Putative Sm-like ribonucleoprotein, core (Modular protein) (NVIE_022540), Nitrososphaera viennensis

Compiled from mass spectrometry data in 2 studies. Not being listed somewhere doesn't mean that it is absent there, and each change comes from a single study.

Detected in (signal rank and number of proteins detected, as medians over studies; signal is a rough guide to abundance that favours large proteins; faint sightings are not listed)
cultured cells: no. 110 of 1100 (2 studies, 61 to 160)

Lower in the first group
0.1 mM vs 2 mM inorganic carbon, with catalase, in Nitrososphaera viennensis strain EN76 cultures: 1.5x (n=9)
0 mM vs 0.25 mM inorganic carbon, with pyruvate, in Nitrososphaera viennensis strain EN76 cultures: 1.8x (n=5)